Title: TG 16:1_18:3_22:6

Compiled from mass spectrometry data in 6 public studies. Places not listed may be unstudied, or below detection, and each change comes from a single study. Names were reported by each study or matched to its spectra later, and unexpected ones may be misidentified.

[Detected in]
ear skin (Mus musculus) — 2 studies
liver (Mus musculus) — 2 studies
testis (Mus musculus) — 1 study
adipose tissue (Mus musculus) — 1 study
liver tumor (Mus musculus) — 1 study

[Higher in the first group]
LPS (5 h) vs vehicle, in liver of pregnant mice at gestational day 17: 1.8x (n=7)
ethanol binge (5 g/kg, 9 h) vs saline, fat-1 mice on a high-fat diet, in liver of female fat-1 transgenic mice fed a high-fat diet: 2.6x (n=7)

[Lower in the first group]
Spade vs wild type at 8 weeks, in ear skin of mice at 8 weeks of age: 1.8x (n=4)
Spade vs wild type at 10 weeks, in ear skin of mice at 10 weeks of age: 4.3x (n=3)